SAOUHSC_02690 – ZinT domain-containing protein in Staphylococcus aureus

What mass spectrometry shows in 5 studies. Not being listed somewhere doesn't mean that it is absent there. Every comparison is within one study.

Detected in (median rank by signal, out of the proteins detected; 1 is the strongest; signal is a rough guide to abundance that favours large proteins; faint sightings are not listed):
- cultured cells: #800 of 1500 (5 studies, 460 to 990)

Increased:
- ciprofloxacin-resistant Staphylococcus aureus (strain NCTC 8325 background); A549 cell infection environment vs TSB medium: 2x (n=3)
- ciprofloxacin-sensitive Staphylococcus aureus (strain NCTC 8325 background); A549 cell infection environment vs TSB medium: 1.9x (n=3)

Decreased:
- Staphylococcus aureus NCTC 8325 cells grown in B medium; sorafenib-resistant isolate (2nd) vs wild type: 1.5x (n=4)
- Staphylococcus aureus NCTC 8325 cells grown in B medium; sorafenib-resistant isolate (3rd) vs wild type: 2.1x (n=4)

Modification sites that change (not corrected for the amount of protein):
- T305 and/or S308 phosphorylation (Q2G1U8): Staphylococcus aureus NCTC 8325 cells; acidic pH 5.5 vs pH 7.4, wild type: 4.9x higher (n=4)